**Mus musculus Fgl2 (Fibroleukin)**

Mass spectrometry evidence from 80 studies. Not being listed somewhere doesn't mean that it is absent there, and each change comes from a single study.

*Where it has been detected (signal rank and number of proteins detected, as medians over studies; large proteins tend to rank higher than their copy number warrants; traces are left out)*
- cecal submucosal edema | rank 460 of 2100 (1 study)
- cerebrospinal fluid | rank 460 of 1500 (6 studies, 340 to 1000)
- tear fluid | rank 440 of 1100 (2 studies, 350 to 530)
- thoracic aorta | rank 1300 of 7900 (1 study)
- subcutaneous adipose tissue | rank 1500 of 8700 (1 study)
- blood plasma | rank 800 of 2400 (1 study)
- bronchoalveolar lavage fluid | rank 550 of 1100 (1 study)
- ascites | rank 710 of 1500 (2 studies, 690 to 730)
- visceral adipose tissue | rank 1800 of 8700 (1 study)
- aorta | rank 1500 of 4000 (4 studies, 1100 to 1900)
- aortic root | rank 1200 of 2400 (1 study)
- superior mesenteric artery | rank 1300 of 2400 (1 study)
- circle of Willis | rank 1800 of 4000 (1 study)
- right atrium | rank 2300 of 5500 (2 studies, 2000 to 2500)
- brown adipose tissue | rank 3000 of 7900 (1 study)
- sublingual gland | rank 2200 of 3900 (1 study)
- sciatic nerve | rank 2900 of 6700 (4 studies, 2200 to 3100)
- blood myeloid cells | rank 2800 of 6000 (1 study)
- colon | rank 3400 of 8200 (4 studies, 570 to 4900)
- left atrium | rank 2700 of 5300 (2 studies, 2600 to 2900)
- jejunum | rank 3300 of 7600 (2 studies, 1700 to 4900)
- ovary | rank 3300 of 6900 (2 studies, 3100 to 3400)
- bone marrow-derived macrophages | rank 3300 of 6400 (2 studies, 3100 to 3500)
- cultured microglia | rank 3500 of 7000 (1 study)
- MutuDC cells | rank 3400 of 6400 (1 study)
- pancreas | rank 3800 of 7400 (2 studies, 3300 to 4300)
- γδT17 cells | rank 3400 of 6100 (1 study)
- small intestine | rank 3200 of 5200 (1 study)
- gonadal adipose tissue | rank 3600 of 6400 (1 study)
- cytotoxic T cells | rank 3600 of 6700 (4 studies, 2100 to 4700)
- heart | rank 3400 of 5900 (7 studies, 2500 to 4500)
- subcutaneous white adipose tissue | rank 3600 of 6100 (3 studies, 2400 to 4900)
- CD8 T cells | rank 3800 of 6700 (2 studies, 3100 to 4500)
- large intestine | rank 4100 of 7300 (1 study)
- dorsal root ganglion | rank 4600 of 8800 (2 studies, 4100 to 5100)
- testis | rank 4800 of 8400 (3 studies, 4600 to 7000)
- stomach | rank 4600 of 7700 (3 studies, 680 to 5100)
- mast cells | rank 4300 of 6600 (1 study)
- ileum | rank 4200 of 6100 (1 study)
- lung | rank 5000 of 8300 (2 studies, 4600 to 5400)
- spleen | rank 5000 of 8200 (4 studies, 4500 to 5300)
- intestine | rank 5400 of 8000 (1 study)

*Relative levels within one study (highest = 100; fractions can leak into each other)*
- right atrium 100, left atrium 74, left ventricle 23, right ventricle 15
- heart 100, skeletal muscle 98, subcutaneous white adipose tissue 94, small intestine 80, down to spleen 44
- sciatic nerve 100, dorsal root ganglion 44

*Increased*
- 12 days after Trypanosoma brucei brucei infection vs before infection, in haptoglobin-knockout mice [blood plasma of haptoglobin-knockout mice]: 4x (n=3)
- LPS (24 h) vs untreated, wild type [bone marrow-derived macrophages from mice]: quantified only in WT LPS 24h (n=3)
- LPS (48 h) vs untreated, wild type [bone marrow-derived macrophages from mice]: quantified only in WT LPS 48h (n=3)
- SGC-0946 vs DMSO [mouse CD8 T cells activated and expanded in culture for 8 days]: 1.7x (n=4)
- treated vs untreated [distal colon of mice]: 1.7x (n=8)
- heterozygous Chchd10 mutant knock-in vs wild type [heart tissue of mice]: 1.9x (n=4)
- sepsis-associated acute kidney injury vs sepsis without kidney injury, both 24 h after LPS [kidney of adult male C57BL/6 mice]: 3.7x (n=6)
- liver-specific Uox knockout vs control [kidney of mice with hepatocyte-specific Uox deletion and control mice]: quantified only in Uox cko (n=6)
- Ba-EVs (periodontitis model) vs control EVs [extracellular vesicles from mouse macrophage cultures]: 2.7x (n=3)
- LPS (100 ng/ml, 24 h) vs untrained [macrophages differentiated in culture from mouse Hoxb8 progenitors with M-CSF]: quantified only in LPS (n=4)
- poly(I:C) (10 µg/ml, 24 h) vs untrained [macrophages differentiated in culture from mouse Hoxb8 progenitors with M-CSF]: quantified only in poly(I:C) (n=4)
- IL-4 vs untreated [cultured primary mouse mast cells]: 1.8x (n=4)
- IgE and IL-4 vs untreated [cultured primary mouse mast cells]: 1.6x (n=4)
- IL-4 and IL-33 vs untreated [cultured primary mouse mast cells]: 1.7x (n=4)
- IgE, IL-4 and IL-33 vs untreated [cultured primary mouse mast cells]: 1.7x (n=4)
- CpG vs mock [MutuDC dendritic cell line from mouse]: 1.5x (n=3)
- bafilomycin A1 vs mock [MutuDC dendritic cell line from mouse]: 6x (n=3)
- cerulein-induced acute pancreatitis vs sham [pancreas of mice]: 1.5x (n=6)
- beta-cell Vps41 knockout vs floxed control [pancreatic islets of female mice]: 2x (n=3)
- treated vs untreated [proximal colon of mice]: 1.7x (n=8)
- IFN-γ activation vs resting [phagosomes isolated from RAW264.7 mouse macrophages]: quantified only in IFN-γ (n=3)
- Pkp2 conditional knockout vs control [right ventricle of mice]: 1.5x (n=5)
- 4 weeks vs 1 week of age [spleen of C57BL/6J mice]: 2x (n=10)
- smooth muscle-specific LRP1 knockout vs wild type [superior mesenteric artery of 14-week-old mice]: 4.8x (n=4)
- human aromatase overexpression (AROM+) vs wild type [testis of 11-month-old male mice]: 5x (n=3)
- IL-1β and IL-23 (psoriatic) vs IL-7 alone (homeostatic) [in vitro-expanded IL-17-producing γδ T cells from mouse lymph nodes]: 1.6x (n=12)

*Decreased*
- GATA-2 -77 enhancer mutant vs wild type [FACS-sorted blood progenitor cells from mice]: 2.3x (n=3)
- Usp30 knockout vs wild type, IL-2 maintained [in vitro activated cytotoxic T lymphocytes from mouse, maintained in IL-2]: 1.6x (n=4)
- TCR restimulation (4 h) vs unstimulated [cytotoxic CD8+ T cells (CTL) generated in culture from P14 TCR-transgenic mouse lymphocytes]: 8x (n=3)
- 14-week-old vs 4-week-old females [paw skin (dermis and epidermis) of C57BL/6J mice]: 1.8x (n=4)
- female vs male, in young mice [tear fluid of C57BL/6 mice]: quantified only in young male (n=9)

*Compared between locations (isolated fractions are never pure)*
- FnBPA5-positive vs FnBPA5-negative regions [Salmonella-infected cecal mucosa of adult C57BL/6 mice, laser-capture microdissected, day 3 after infection]: 2.8x higher (n=4)
- distal vs proximal colon epithelium [Mus musculus]: 1.5x lower (n=4)
- left atrium vs left ventricle [heart tissue of mice]: 3.2x higher (n=3)
- right atrium vs right ventricle [heart tissue of mice]: 6.6x higher (n=3)
- exosomes vs parental cell lysate [Mus musculus T-cell blasts]: quantified only in CD4 exosomes (n=3)
- TIS vs parental cell lysate [Mus musculus T-cell blasts]: quantified only in CD8 TIS (n=3)